**Proteins secreted into conditioned medium by human A431 squamous carcinoma cells (1 to 283 of 1134)**

A431 is a human epidermoid carcinoma line, derived from a vulvar tumour and widely used as a model of cutaneous squamous cell carcinoma, whose EGFR gene is amplified, so the cells carry very high levels of the receptor. Medium conditioned by the cells was concentrated on a 10 kDa filter and analysed by label-free mass spectrometry. The aim was to catalogue what this tumour line releases into its surroundings.

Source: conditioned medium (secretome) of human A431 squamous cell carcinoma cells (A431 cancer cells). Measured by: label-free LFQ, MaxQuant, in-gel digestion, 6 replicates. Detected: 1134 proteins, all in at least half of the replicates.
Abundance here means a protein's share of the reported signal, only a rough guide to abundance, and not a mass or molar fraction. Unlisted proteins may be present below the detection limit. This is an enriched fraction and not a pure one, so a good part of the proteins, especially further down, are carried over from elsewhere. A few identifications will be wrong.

| Rank | Symbol | Protein name | Amount (%) | Detected in | Annotated in |
| --- | --- | --- | --- | --- | --- |
| 1 | EGFR | Epidermal growth factor receptor | 6.4 | 6/6 | cell membrane and endoplasmic reticulum |
| 2 | LGALS3BP | Galectin-3-binding protein | 3.4 | 6/6 | secreted and extracellular space |
| 3 | ENO1 | Alpha-enolase | 3.3 | 6/6 | cytoplasm and cell membrane |
| 4 | HSPA8 | Heat shock cognate 71 kDa protein | 2.5 | 6/6 | cytoplasm and melanosome |
| 5 | CLSTN1 | Calsyntenin-1 | 1.9 | 6/6 | postsynaptic cell membrane and endoplasmic reticulum |
| 6 | GAPDH | Glyceraldehyde-3-phosphate dehydrogenase | 1.9 | 6/6 | cytoplasm and cytosol |
| 7 | ACTB | Actin, cytoplasmic 1 | 1.8 | 6/6 | cytoplasm and cytoskeleton |
| 8 | PKM | Pyruvate kinase PKM | 1.7 | 6/6 | cytoplasm and nucleus |
| 9 | AGRN | Agrin | 1.5 | 6/6 | secreted and extracellular space |
| 10 | PCSK9 | Proprotein convertase subtilisin/kexin type 9 | 1.2 | 6/6 | cytoplasm and secreted |
| 11 | HSP90AA1 | Heat shock protein HSP 90-alpha | 1.2 | 6/6 | nucleus and cytoplasm |
| 12 | LAMA5 | Laminin subunit alpha-5 | 1.2 | 6/6 | secreted and extracellular space |
| 13 | PGK1 | Phosphoglycerate kinase 1 | 1.1 | 6/6 | cytoplasm and cytosol |
| 14 | TPI1 | Triosephosphate isomerase | 1.1 | 6/6 | cytoplasm |
| 15 | ALDOA | Fructose-bisphosphate aldolase A | 1.1 | 6/6 | cytoplasm and myofibril |
| 16 | TGFBI | Transforming growth factor-beta-induced protein ig-h3 | 1 | 6/6 | secreted and extracellular space |
| 17 | HSP90AB1 | Heat shock protein HSP 90-beta | 1 | 6/6 | cytoplasm and melanosome |
| 18 | FASN | Fatty acid synthase | 0.99 | 6/6 | cytoplasm and melanosome |
| 19 | TKT | Transketolase | 0.96 | 6/6 |  |
| 20 | LDHA | L-lactate dehydrogenase A chain | 0.95 | 6/6 | cytoplasm |
| 21 | IGFBP7 | Insulin-like growth factor-binding protein 7 | 0.92 | 6/6 | secreted |
| 22 | ACTN4 | Alpha-actinin-4 | 0.92 | 6/6 | nucleus and cytoplasm |
| 23 | TIMP1 | Metalloproteinase inhibitor 1 | 0.9 | 6/6 | secreted |
| 24 | GSTP1 | Glutathione S-transferase P | 0.88 | 6/6 | cytoplasm and mitochondrion |
| 25 | C3 | Complement C3 | 0.81 | 6/6 | secreted and cell surface |
| 26 | PPIA | Peptidyl-prolyl cis-trans isomerase A | 0.81 | 6/6 | cytoplasm and secreted |
| 27 | PLAU | Urokinase-type plasminogen activator | 0.8 | 6/6 | secreted |
| 28 | YWHAZ | 14-3-3 protein zeta/delta | 0.74 | 6/6 | cytoplasm and melanosome |
| 29 | LCN2 | Neutrophil gelatinase-associated lipocalin | 0.7 | 6/6 | secreted and cytoplasmic granule lumen |
| 30 | EEF1A1/EEF1A1P5 | Elongation factor 1-alpha 1 | 0.66 | 6/6 | cytoplasm and nucleus |
| 31 | FBLN1 | Fibulin-1 | 0.65 | 6/6 | secreted and extracellular space |
| 32 | QSOX1 | Sulfhydryl oxidase 1 | 0.63 | 6/6 | Golgi and secreted |
| 33 | PRDX1 | Peroxiredoxin-1 | 0.62 | 6/6 | cytoplasm and melanosome |
| 34 | CFL1 | Cofilin-1 | 0.61 | 6/6 | nucleus and cytoplasm |
| 35 | EEF2 | Elongation factor 2 | 0.6 | 6/6 | cytoplasm and nucleus |
| 36 | LDHB | L-lactate dehydrogenase B chain | 0.57 | 6/6 | cytoplasm and mitochondrion |
| 37 | GPC1 | Glypican-1 | 0.56 | 6/6 | cell membrane and endosome |
| 38 | FSCN1 | Fascin | 0.55 | 6/6 | cytoplasm and cytosol |
| 39 | B4DVJ0 | Glucose-6-phosphate isomerase | 0.54 | 6/6 |  |
| 40 | CTSD | Cathepsin D | 0.53 | 6/6 | lysosome and melanosome |
| 41 | B2M | Beta-2-microglobulin | 0.53 | 6/6 | secreted and cell surface |
| 42 | PDIA3 | Protein disulfide-isomerase A3 | 0.53 | 6/6 | endoplasmic reticulum and melanosome |
| 43 | PPIB | Peptidyl-prolyl cis-trans isomerase B | 0.51 | 6/6 | virion and endoplasmic reticulum |
| 44 | LAMB1 | Laminin subunit beta-1 | 0.5 | 6/6 | secreted and extracellular space |
| 45 | NME2/NME2P1 | Nucleoside diphosphate kinase B | 0.5 | 6/6 | cytoplasm and cell projection |
| 46 | ACTN1 | Alpha-actinin-1 | 0.49 | 6/6 | cytoplasm and cytoskeleton |
| 47 | LAMC1 | Laminin subunit gamma-1 | 0.49 | 6/6 | secreted and extracellular space |
| 48 | HSPG2 | Basement membrane-specific heparan sulfate proteoglycan core protein | 0.49 | 6/6 | secreted and extracellular space |
| 49 | HSPA1B/HSPA1A | Heat shock 70 kDa protein 1B | 0.47 | 6/6 | cytoplasm and cytoskeleton |
| 50 | TFRC | Transferrin receptor protein 1 | 0.46 | 6/6 | cell membrane and melanosome |
| 51 | HSPA5 | Endoplasmic reticulum chaperone BiP | 0.45 | 6/6 | endoplasmic reticulum and melanosome |
| 52 | FLNA | Filamin-A | 0.45 | 6/6 | cytoplasm and cell cortex |
| 53 | NPC2 | NPC intracellular cholesterol transporter 2 | 0.44 | 6/6 | secreted and endoplasmic reticulum |
| 54 | FAT2 | Protocadherin Fat 2 | 0.42 | 6/6 | cell membrane and cell junction |
| 55 | EEF1G | Elongation factor 1-gamma | 0.4 | 6/6 |  |
| 56 | GDI2 | Rab GDP dissociation inhibitor beta | 0.39 | 6/6 | cytoplasm and membrane |
| 57 | CLU | Clusterin | 0.37 | 6/6 | secreted and cytoplasm |
| 58 | TINAGL1 | Tubulointerstitial nephritis antigen-like | 0.37 | 6/6 | secreted |
| 59 | LAMC2 | Laminin subunit gamma-2 | 0.36 | 6/6 | secreted and extracellular space |
| 60 | EZR | Ezrin | 0.35 | 6/6 | apical cell membrane and cell projection |
| 61 | LMNA | Prelamin-A/C | 0.34 | 6/6 | nucleus and nucleoplasm |
| 62 | IGFBP6 | Insulin-like growth factor-binding protein 6 | 0.34 | 6/6 | secreted |
| 63 | P4HB | Protein disulfide-isomerase | 0.33 | 6/6 | endoplasmic reticulum and melanosome |
| 64 | A0A024R9Q1 |  | 0.32 | 6/6 |  |
| 65 | HNRNPA2B1 | Heterogeneous nuclear ribonucleoproteins A2/B1 | 0.32 | 6/6 | nucleus and nucleoplasm |
| 66 | PLOD1 | Procollagen-lysine,2-oxoglutarate 5-dioxygenase 1 | 0.32 | 6/6 | rough endoplasmic reticulum membrane |
| 67 | HEXB | Beta-hexosaminidase subunit beta | 0.31 | 6/6 | lysosome and cytoplasmic vesicle |
| 68 | MATN2 | Matrilin-2 | 0.31 | 6/6 | secreted |
| 69 | CD44 | CD44 antigen | 0.31 | 6/6 | cell membrane and cell projection |
| 70 | RPS27A/UBA52 | Ubiquitin-ribosomal protein eS31 fusion protein | 0.3 | 6/6 | cytoplasm and nucleus |
| 71 | CST3 | Cystatin-C | 0.3 | 6/6 | secreted |
| 72 | H4C1 | Histone H4 | 0.3 | 6/6 | nucleus and chromosome |
| 73 | TUBA1B | Tubulin alpha-1B chain | 0.3 | 6/6 | cytoplasm and cytoskeleton |
| 74 | PGAM1 | Phosphoglycerate mutase 1 | 0.3 | 6/6 |  |
| 75 | APLP2 | Amyloid beta precursor like protein 2 | 0.29 | 6/6 | cell membrane and nucleus |
| 76 | VCP | Transitional endoplasmic reticulum ATPase | 0.29 | 6/6 | cytoplasm and cytosol |
| 77 | GGH | Gamma-glutamyl hydrolase | 0.28 | 6/6 | secreted and extracellular space |
| 78 | AHCY | Adenosylhomocysteinase | 0.28 | 6/6 | cytoplasm and melanosome |
| 79 | CLTC | Clathrin heavy chain 1 | 0.28 | 6/6 | cytoplasmic vesicle membrane and membrane |
| 80 | PFN1 | Profilin-1 | 0.27 | 6/6 | cytoplasm and cytoskeleton |
| 81 | MDH1 | Malate dehydrogenase, cytoplasmic | 0.27 | 6/6 | cytoplasm and cytosol |
| 82 | A8K6T3 | cDNA FLJ78674, highly similar to Homo sapiens desmocollin type 4 | 0.27 | 6/6 |  |
| 83 | LSR | Lipolysis-stimulated lipoprotein receptor | 0.27 | 6/6 | cell membrane and cell junction |
| 84 | CALR | Calreticulin | 0.26 | 6/6 | endoplasmic reticulum and cytoplasm |
| 85 | GANAB | Neutral alpha-glucosidase AB | 0.26 | 6/6 | endoplasmic reticulum and Golgi |
| 86 | NCL | Nucleolin | 0.26 | 6/6 | nucleus and nucleolus |
| 87 | SLC3A2 | Amino acid transporter heavy chain SLC3A2 | 0.26 | 6/6 | apical cell membrane and cell membrane |
| 88 | PLTP | Phospholipid transfer protein | 0.25 | 6/6 | secreted and nucleus |
| 89 | MDH2 | Malate dehydrogenase, mitochondrial | 0.25 | 6/6 | mitochondrion |
| 90 | PLS3 | Plastin-3 | 0.25 | 6/6 | cytoplasm |
| 91 | KLK10 | Kallikrein-10 | 0.25 | 6/6 | secreted |
| 92 | LTA4H | Leukotriene A-4 hydrolase | 0.25 | 6/6 | cytoplasm |
| 93 | ALDOC | Fructose-bisphosphate aldolase C | 0.24 | 6/6 |  |
| 94 | PTK7 | Inactive tyrosine-protein kinase 7 | 0.24 | 6/6 | membrane and cell junction |
| 95 | C1R | Complement C1r subcomponent | 0.24 | 6/6 | secreted and cell surface |
| 96 | CD109 | CD109 antigen | 0.23 | 6/6 | cell membrane |
| 97 | EFEMP1 | EGF-containing fibulin-like extracellular matrix protein 1 | 0.23 | 6/6 | secreted and extracellular space |
| 98 | HSPA4 | Heat shock 70 kDa protein 4 | 0.23 | 6/6 | cytoplasm |
| 99 | PLEC | Plectin | 0.22 | 6/6 | cytoplasm and cytoskeleton |
| 100 | FUCA2 | Plasma alpha-L-fucosidase | 0.22 | 6/6 | secreted |
| 101 | UBA1 | Ubiquitin-like modifier-activating enzyme 1 | 0.22 | 6/6 | cytoplasm and mitochondrion |
| 102 | APP | Amyloid-beta precursor protein | 0.22 | 6/6 | cell membrane and membrane |
| 103 | CTSH | Pro-cathepsin H | 0.21 | 6/6 | lysosome |
| 104 | PEBP1 | Phosphatidylethanolamine-binding protein 1 | 0.21 | 6/6 | cytoplasm |
| 105 | GOT1 | Aspartate aminotransferase, cytoplasmic | 0.2 | 6/6 | cytoplasm |
| 106 | YWHAE | 14-3-3 protein epsilon | 0.2 | 6/6 | nucleus and cytoplasm |
| 107 | RAN | GTP-binding nuclear protein Ran | 0.2 | 6/6 | nucleus and cytoplasm |
| 108 | HNRNPA1/HNRNPA1L2 | Heterogeneous nuclear ribonucleoprotein A1 | 0.2 | 6/6 | nucleus and cytoplasm |
| 109 | B4DUV1 | Fibulin-1 | 0.2 | 6/6 |  |
| 110 | PSAP | Prosaposin | 0.19 | 6/6 | lysosome and secreted |
| 111 | FGFBP1 | Fibroblast growth factor-binding protein 1 | 0.19 | 6/6 | secreted and extracellular space |
| 112 | PCNA | Proliferating cell nuclear antigen | 0.18 | 6/6 | nucleus |
| 113 | SFN | 14-3-3 protein sigma | 0.18 | 6/6 | cytoplasm and nucleus |
| 114 | RACK1 | Small ribosomal subunit protein RACK1 | 0.17 | 6/6 | cell membrane and cytoplasm |
| 115 | DAG1 | Dystroglycan 1 | 0.17 | 6/6 | secreted and extracellular space |
| 116 | H2AC20/H2AC18/H2AC14/… | Histone H2A type 2-C | 0.17 | 6/6 | nucleus and chromosome |
| 117 | HSP90B1 | Endoplasmin | 0.17 | 6/6 | endoplasmic reticulum and sarcoplasmic reticulum lumen |
| 118 | PARK7 | Parkinson disease protein 7 | 0.16 | 6/6 | cell membrane and cytoplasm |
| 119 | FLNB | Filamin-B | 0.16 | 6/6 | cytoplasm and cell cortex |
| 120 | H2BC13/H2BC14/H2BC15/… | Histone H2B type 1-L | 0.16 | 6/6 | nucleus and chromosome |
| 121 | TUBB4B | Tubulin beta-4B chain | 0.16 | 6/6 | cytoplasm and cytoskeleton |
| 122 | DSG2 | Desmoglein-2 | 0.16 | 6/6 | cell membrane and cell junction |
| 123 | PTPRF | Receptor-type tyrosine-protein phosphatase F | 0.15 | 6/6 | membrane |
| 124 | PA2G4 | Proliferation-associated protein 2G4 | 0.15 | 6/6 | cytoplasm and nucleus |
| 125 | ADAM10 | Disintegrin and metalloproteinase domain-containing protein 10 | 0.15 | 6/6 | cell membrane and Golgi |
| 126 | CLIC1 | Chloride intracellular channel protein 1 | 0.15 | 6/6 | nucleus and cytoplasm |
| 127 | SPINT1 | Kunitz-type protease inhibitor 1 | 0.15 | 6/6 | secreted and cytoplasm |
| 128 | PGD | 6-phosphogluconate dehydrogenase, decarboxylating | 0.14 | 6/6 | cytoplasm |
| 129 | HSPD1 | 60 kDa heat shock protein, mitochondrial | 0.14 | 6/6 | mitochondrion |
| 130 | CA2 | Carbonic anhydrase 2 | 0.14 | 6/6 | cytoplasm and cell membrane |
| 131 | CAP1 | Adenylyl cyclase-associated protein 1 | 0.14 | 6/6 | cell membrane |
| 132 | ST14 | Suppressor of tumorigenicity 14 protein | 0.14 | 6/6 | membrane |
| 133 | DDB1 | DNA damage-binding protein 1 | 0.14 | 6/6 | cytoplasm and nucleus |
| 134 | PABPC1 | Polyadenylate-binding protein 1 | 0.13 | 6/6 | cytoplasm and stress granule |
| 135 | MYH9 | Myosin-9 | 0.13 | 6/6 | cytoplasm and cytoskeleton |
| 136 | HEXA | Beta-hexosaminidase subunit alpha | 0.13 | 6/6 | lysosome |
| 137 | MIF | Macrophage migration inhibitory factor | 0.13 | 6/6 | secreted and cytoplasm |
| 138 | EIF4A1 | Eukaryotic initiation factor 4A-I | 0.13 | 6/6 | cytoplasm and perinuclear region |
| 139 | NPEPPS | Puromycin-sensitive aminopeptidase | 0.13 | 6/6 | cytoplasm and cytosol |
| 140 | ATRN | Attractin | 0.12 | 6/6 | cell membrane and secreted |
| 141 | PSMA7 | Proteasome subunit alpha type-7 | 0.12 | 6/6 | cytoplasm and nucleus |
| 142 | RPL10A | Large ribosomal subunit protein uL1 | 0.12 | 6/6 | cytoplasm |
| 143 | PSAT1 | Phosphoserine aminotransferase | 0.12 | 6/6 |  |
| 144 | KRT1 | Keratin, type II cytoskeletal 1 | 0.12 | 6/6 | cell membrane and cytoplasm |
| 145 | CCT8 | T-complex protein 1 subunit theta | 0.12 | 6/6 | cytoplasm and cytoskeleton |
| 146 | PLOD3 | Multifunctional procollagen lysine hydroxylase and glycosyltransferase LH3 | 0.12 | 6/6 | rough endoplasmic reticulum and endoplasmic reticulum |
| 147 | COL4A2 | Collagen alpha-2(IV) chain | 0.12 | 6/6 | secreted and extracellular space |
| 148 | TARS1 | Threonine--tRNA ligase 1, cytoplasmic | 0.12 | 6/6 | cytoplasm |
| 149 | MET | Hepatocyte growth factor receptor | 0.12 | 6/6 | membrane and secreted |
| 150 | LGMN | Legumain | 0.12 | 6/6 | lysosome |
| 151 | COL12A1 | Collagen alpha-1(XII) chain | 0.12 | 6/6 | secreted and extracellular space |
| 152 | YWHAG | 14-3-3 protein gamma | 0.12 | 6/6 | cytoplasm and cytosol |
| 153 | LAMB3 | Laminin subunit beta-3 | 0.12 | 6/6 | secreted and extracellular space |
| 154 | IPO5 | Importin-5 | 0.11 | 6/6 | cytoplasm and nucleus |
| 155 | RPSA | Small ribosomal subunit protein uS2 | 0.11 | 6/6 | cell membrane and cytoplasm |
| 156 | HLA-A | HLA class I histocompatibility antigen, A alpha chain | 0.11 | 6/6 | cell membrane and endoplasmic reticulum |
| 157 | BCAM | Basal cell adhesion molecule | 0.11 | 6/6 | cell membrane |
| 158 | DNAJB11 | DnaJ homolog subfamily B member 11 | 0.11 | 6/6 | endoplasmic reticulum |
| 159 | GOT2 | Aspartate aminotransferase, mitochondrial | 0.11 | 6/6 | mitochondrion and cell membrane |
| 160 | PSMA6 | Proteasome subunit alpha type-6 | 0.11 | 6/6 | cytoplasm and nucleus |
| 161 | SYNCRIP | Heterogeneous nuclear ribonucleoprotein Q | 0.11 | 6/6 | cytoplasm and microsome |
| 162 | MSN | Moesin | 0.11 | 6/6 | cell membrane and cytoplasm |
| 163 | CTSC | Dipeptidyl peptidase 1 | 0.11 | 6/6 | lysosome |
| 164 | CTSV | Cathepsin L2 | 0.11 | 6/6 | lysosome |
| 165 | NPM1 | Nucleophosmin | 0.11 | 6/6 | nucleus and nucleolus |
| 166 | IDH1 | Isocitrate dehydrogenase [NADP] cytoplasmic | 0.1 | 6/6 | cytoplasm and cytosol |
| 167 | FAT1 | Protocadherin Fat 1 | 0.1 | 6/6 | cell membrane and nucleus |
| 168 | PRDX6 | Peroxiredoxin-6 | 0.1 | 6/6 | cytoplasm and lysosome |
| 169 | CCT3 | T-complex protein 1 subunit gamma | 0.1 | 6/6 | cytoplasm |
| 170 | PDIA4 | Protein disulfide-isomerase A4 | 0.1 | 6/6 | endoplasmic reticulum and melanosome |
| 171 | CDH3 | Cadherin-3 | 0.1 | 6/6 | cell membrane |
| 172 | PPA1 | Inorganic pyrophosphatase | 0.1 | 6/6 | cytoplasm |
| 173 | VCL | Vinculin | 0.098 | 6/6 | cell membrane and cell junction |
| 174 | PRSS22 | Brain-specific serine protease 4 | 0.096 | 6/6 | secreted |
| 175 | RCC2 | Protein RCC2 | 0.096 | 6/6 | nucleus and nucleolus |
| 176 | YWHAQ | 14-3-3 protein theta | 0.095 | 6/6 | cytoplasm |
| 177 | HNRNPK | Heterogeneous nuclear ribonucleoprotein K | 0.095 | 6/6 | cytoplasm and nucleus |
| 178 | PYGL | Glycogen phosphorylase, liver form | 0.094 | 6/6 | cytoplasm and cytosol |
| 179 | ANXA2/ANXA2P2 | Annexin A2 | 0.094 | 6/6 | secreted and extracellular space |
| 180 | DDX39B/DDX39A | Spliceosome RNA helicase DDX39B | 0.094 | 6/6 | nucleus and cytoplasm |
| 181 | SERPINB2 | Plasminogen activator inhibitor 2 | 0.093 | 6/6 | cytoplasm and secreted |
| 182 | GRN | Progranulin | 0.092 | 6/6 | secreted and lysosome |
| 183 | LRG1 | Leucine-rich alpha-2-glycoprotein | 0.092 | 6/6 | secreted |
| 184 | CTTN | Src substrate cortactin | 0.091 | 6/6 | cytoplasm and cytoskeleton |
| 185 | CAND1 | Cullin-associated NEDD8-dissociated protein 1 | 0.09 | 6/6 | cytoplasm and nucleus |
| 186 | RBBP4 | Histone-binding protein RBBP4 | 0.09 | 6/6 | nucleus and chromosome |
| 187 | PRDX2 | Peroxiredoxin-2 | 0.089 | 6/6 | cytoplasm |
| 188 | SERPINB5 | Serpin B5 | 0.088 | 6/6 | secreted and extracellular space |
| 189 | NUCB1 | Nucleobindin-1 | 0.088 | 6/6 | Golgi and cytoplasm |
| 190 | CDH1 | Cadherin-1 | 0.088 | 6/6 | cell junction and adherens junction |
| 191 | CAPZA1 | F-actin-capping protein subunit alpha-1 | 0.087 | 6/6 | cytoplasm and cytoskeleton |
| 192 | STIP1 | Stress-induced-phosphoprotein 1 | 0.087 | 6/6 | cytoplasm and nucleus |
| 193 | HSPH1 | Heat shock protein 105 kDa | 0.087 | 6/6 | cytoplasm |
| 194 | WDR1 | WD repeat-containing protein 1 | 0.087 | 6/6 | cytoplasm and cytoskeleton |
| 195 | FKBP4 | Peptidyl-prolyl cis-trans isomerase FKBP4 | 0.086 | 6/6 | cytoplasm and cytosol |
| 196 | TCP1 | T-complex protein 1 subunit alpha | 0.086 | 6/6 | cytoplasm and cytosol |
| 197 | HNRNPD | Heterogeneous nuclear ribonucleoprotein D0 | 0.085 | 6/6 | nucleus and cytoplasm |
| 198 | PRMT1 | Protein arginine N-methyltransferase 1 | 0.085 | 6/6 | nucleus and nucleoplasm |
| 199 | PLAT | Tissue-type plasminogen activator | 0.085 | 6/6 | secreted and extracellular space |
| 200 | SERPINB1 | Leukocyte elastase inhibitor | 0.084 | 6/6 | secreted and cytoplasm |
| 201 | IQGAP1 | Ras GTPase-activating-like protein IQGAP1 | 0.083 | 6/6 | cell membrane and nucleus |
| 202 | PYGM | Glycogen phosphorylase, muscle form | 0.083 | 6/6 |  |
| 203 | ARHGDIA | Rho GDP-dissociation inhibitor 1 | 0.082 | 6/6 | cytoplasm |
| 204 | CCT6A | T-complex protein 1 subunit zeta | 0.081 | 6/6 | cytoplasm |
| 205 | DPP3 | Dipeptidyl peptidase 3 | 0.081 | 6/6 | cytoplasm and cytosol |
| 206 | ECM1 | Extracellular matrix protein 1 | 0.08 | 6/6 | secreted and extracellular space |
| 207 | TALDO1 | Transaldolase | 0.08 | 6/6 | nucleus and cytoplasm |
| 208 | CCT2 | T-complex protein 1 subunit beta | 0.08 | 6/6 | cytoplasm |
| 209 | PSMA4 | Proteasome subunit alpha type-4 | 0.08 | 6/6 | cytoplasm and nucleus |
| 210 | ATP6AP2 | Renin receptor | 0.079 | 6/6 | endoplasmic reticulum and lysosome |
| 211 | MELTF | Melanotransferrin | 0.077 | 6/6 | cell membrane |
| 212 | PSMB1 | Proteasome subunit beta type-1 | 0.077 | 6/6 | cytoplasm and nucleus |
| 213 | KARS1 | Lysine--tRNA ligase | 0.077 | 6/6 | cytoplasm and cytosol |
| 214 | CBR1 | Carbonyl reductase [NADPH] 1 | 0.075 | 6/6 | cytoplasm |
| 215 | RPL12 | Large ribosomal subunit protein uL11 | 0.075 | 6/6 | cytoplasm |
| 216 | ALCAM | CD166 antigen | 0.075 | 6/6 | cell membrane and cell projection |
| 217 | GSR | Glutathione reductase, mitochondrial | 0.074 | 6/6 | mitochondrion and cytoplasm |
| 218 | RPLP0 | Large ribosomal subunit protein uL10 | 0.074 | 6/6 | nucleus and cytoplasm |
| 219 | MAGEA4 | Melanoma-associated antigen 4 | 0.074 | 6/6 |  |
| 220 | CSE1L | Exportin-2 | 0.072 | 6/6 | cytoplasm and nucleus |
| 221 | CSF1 | Macrophage colony-stimulating factor 1 | 0.071 | 6/6 | cell membrane and secreted |
| 222 | CYCS | Cytochrome c | 0.069 | 6/6 | mitochondrion |
| 223 | APEX1 | DNA repair nuclease/redox regulator APEX1 | 0.068 | 6/6 | nucleus and nucleolus |
| 224 | G6PD | Glucose-6-phosphate 1-dehydrogenase | 0.067 | 6/6 | cytoplasm and cytosol |
| 225 | RNPEP | Aminopeptidase B | 0.067 | 6/6 | secreted |
| 226 | CCT7 | T-complex protein 1 subunit eta | 0.066 | 6/6 | cytoplasm |
| 227 | KPNB1 | Importin subunit beta-1 | 0.066 | 6/6 | cytoplasm and nucleus |
| 228 | CAPZB | F-actin-capping protein subunit beta | 0.066 | 6/6 | cytoplasm and cytoskeleton |
| 229 | ACLY | ATP-citrate synthase | 0.066 | 6/6 | cytoplasm and cytosol |
| 230 | SEMA4B | Semaphorin-4B | 0.066 | 6/6 | membrane |
| 231 | PSMA1 | Proteasome subunit alpha type-1 | 0.065 | 6/6 | cytoplasm and nucleus |
| 232 | HSPB1 | Heat shock protein beta-1 | 0.065 | 6/6 | cytoplasm and nucleus |
| 233 | CCT5 | T-complex protein 1 subunit epsilon | 0.065 | 6/6 | cytoplasm and cytoskeleton |
| 234 | PHGDH | D-3-phosphoglycerate dehydrogenase | 0.064 | 6/6 |  |
| 235 | SF3B3 | Splicing factor 3B subunit 3 | 0.063 | 6/6 | nucleus |
| 236 | EEF1D | Elongation factor 1-delta | 0.063 | 6/6 | nucleus |
| 237 | CFB | Complement factor B | 0.063 | 6/6 | secreted and cell surface |
| 238 | SET/SETSIP | Protein SET | 0.063 | 6/6 | cytoplasm and cytosol |
| 239 | PSMA3 | Proteasome subunit alpha type-3 | 0.062 | 6/6 | cytoplasm and nucleus |
| 240 | EIF5A/EIF5AL1 | Eukaryotic translation initiation factor 5A-1 | 0.061 | 6/6 | cytoplasm and nucleus |
| 241 | GSTO1 | Glutathione S-transferase omega-1 | 0.061 | 6/6 | cytoplasm and cytosol |
| 242 | HSPA9 | Stress-70 protein, mitochondrial | 0.06 | 6/6 | mitochondrion and nucleus |
| 243 | FST | Follistatin | 0.06 | 6/6 | secreted and nucleus |
| 244 | EIF6 | Eukaryotic translation initiation factor 6 | 0.06 | 6/6 | cytoplasm and nucleus |
| 245 | CCT4 | T-complex protein 1 subunit delta | 0.06 | 6/6 | cytoplasm and melanosome |
| 246 | STRAP | Serine-threonine kinase receptor-associated protein | 0.06 | 6/6 | cytoplasm and nucleus |
| 247 | TUBB | Tubulin beta chain | 0.06 | 6/6 | cytoplasm and cytoskeleton |
| 248 | GSS | Glutathione synthetase | 0.06 | 6/6 |  |
| 249 | PSMA5 | Proteasome subunit alpha type-5 | 0.06 | 6/6 | cytoplasm and nucleus |
| 250 | PRCP | Lysosomal Pro-X carboxypeptidase | 0.059 | 6/6 | lysosome |
| 251 | MAT2A | S-adenosylmethionine synthase isoform type-2 | 0.058 | 6/6 |  |
| 252 | PCBP1 | Poly(rC)-binding protein 1 | 0.058 | 6/6 | nucleus and cytoplasm |
| 253 | LCP1 | Plastin-2 | 0.058 | 6/6 | cytoplasm and cytoskeleton |
| 254 | ILF3 | Interleukin enhancer-binding factor 3 | 0.058 | 6/6 | nucleus and nucleolus |
| 255 | C0LQF2 | Deoxyribonuclease-2-alpha | 0.057 | 6/6 |  |
| 256 | SDF4 | 45 kDa calcium-binding protein | 0.057 | 6/6 | Golgi and cytoplasm |
| 257 | EIF2S3/EIF2S3B | Eukaryotic translation initiation factor 2 subunit 3 | 0.057 | 6/6 | cytoplasm and cytosol |
| 258 | TPM3 | Tropomyosin 3 | 0.056 | 6/6 |  |
| 259 | RAB7A | Ras-related protein Rab-7a | 0.056 | 6/6 | cytoplasmic vesicle and phagosome membrane |
| 260 | ACTR3 | Actin-related protein 3 | 0.055 | 6/6 | cytoplasm and cytoskeleton |
| 261 | CRIM1 | Cysteine-rich motor neuron 1 protein | 0.055 | 6/6 | secreted and cell membrane |
| 262 | CTSZ | Cathepsin Z | 0.055 | 6/6 | lysosome |
| 263 | PROS1 | Vitamin K-dependent protein S | 0.054 | 6/6 | secreted |
| 264 | ATIC | Bifunctional purine biosynthesis protein ATIC | 0.054 | 6/6 | cytoplasm and cytosol |
| 265 | MANBA | Beta-mannosidase | 0.054 | 6/6 | lysosome |
| 266 | HSPA1L | Heat shock 70 kDa protein 1-like | 0.053 | 5/6 |  |
| 267 | GM2A | Ganglioside GM2 activator | 0.053 | 6/6 | lysosome |
| 268 | DDT/DDTL | D-dopachrome decarboxylase | 0.053 | 6/6 | cytoplasm |
| 269 | NAMPT | Nicotinamide phosphoribosyltransferase | 0.052 | 6/6 | nucleus and cytoplasm |
| 270 | SOD1 | Superoxide dismutase [Cu-Zn] | 0.052 | 6/6 | cytoplasm and nucleus |
| 271 | LDLR | Low-density lipoprotein receptor | 0.052 | 6/6 | cell membrane and membrane |
| 272 | SFPQ | Splicing factor, proline- and glutamine-rich | 0.052 | 6/6 | nucleus and cytoplasm |
| 273 | B4DL49 | Cathepsin B | 0.052 | 6/6 |  |
| 274 | EIF2A | Eukaryotic translation initiation factor 2A | 0.052 | 6/6 |  |
| 275 | PNP | Purine nucleoside phosphorylase | 0.051 | 6/6 | cytoplasm |
| 276 | CANT1 | Soluble calcium-activated nucleotidase 1 | 0.051 | 6/6 | endoplasmic reticulum and Golgi |
| 277 | ILF2 | Interleukin enhancer-binding factor 2 | 0.05 | 6/6 | nucleus and nucleolus |
| 278 | FDPS | Farnesyl pyrophosphate synthase | 0.05 | 6/6 | cytoplasm |
| 279 | KRT13 | Keratin 13 | 0.049 | 6/6 |  |
| 280 | YWHAB | 14-3-3 protein beta/alpha | 0.049 | 6/6 | cytoplasm and melanosome |
| 281 | VWA1 | von Willebrand factor A domain-containing protein 1 | 0.049 | 6/6 | secreted and extracellular space |
| 282 | PGM1 | Phosphoglucomutase-1 | 0.049 | 6/6 | cytoplasm |
| 283 | LIPA | Lysosomal acid lipase/cholesteryl ester hydrolase | 0.048 | 6/6 | lysosome |

EGFR ranks first, consistent with the line's receptor amplification; it likely reaches the medium as shed ectodomain or on extracellular vesicles. Other secreted proteins stand out, including LGALS3BP, PCSK9, AGRN, IGFBP7, TIMP1, urokinase (PLAU) and LCN2. Abundant cytosolic enzymes and chaperones are also present, as is usual for conditioned medium.